## Gallus gallus Mediator of RNA polymerase II transcription subunit 24 (MED24)

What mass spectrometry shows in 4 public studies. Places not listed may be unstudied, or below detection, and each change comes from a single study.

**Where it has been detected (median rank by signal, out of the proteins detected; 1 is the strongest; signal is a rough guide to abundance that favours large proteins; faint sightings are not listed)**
- midbrain — #1800 of 5800 (1 study)
- DT40 cells — #2300 of 5100 (2 studies, 1600 to 3100)
- chondrogenic micromass culture — #2700 of 5900 (1 study)

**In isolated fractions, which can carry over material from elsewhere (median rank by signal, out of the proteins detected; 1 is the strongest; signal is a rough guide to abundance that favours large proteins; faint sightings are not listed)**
- DT40 cells, chromatin — #960 of 4200 (1 study)

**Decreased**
- day 15 vs day 1 of chondrogenic culture — chondrogenic micromass cultures from chicken embryonic limb bud chondroprogenitor cells — 2.3x (n=3)
- day 6 vs day 1 of chondrogenic culture — chondrogenic micromass cultures from chicken embryonic limb bud chondroprogenitor cells — 1.7x (n=3)